== Plasmodium falciparum PF3D7_1360100 – RNA-binding protein, putative [Q8IDA4] ==

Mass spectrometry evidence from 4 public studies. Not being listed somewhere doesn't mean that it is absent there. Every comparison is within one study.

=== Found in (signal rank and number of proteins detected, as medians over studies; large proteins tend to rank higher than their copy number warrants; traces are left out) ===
cultured cells (Plasmodium falciparum with Homo sapiens): #940 of 2600 (1 study)
gametocytes: #1300 of 4300 (1 study)
asexual blood stage (Plasmodium falciparum with Homo sapiens): #1700 of 5900 (1 study)
cultured cells: #1700 of 3800 (2 studies, 1400 to 2000)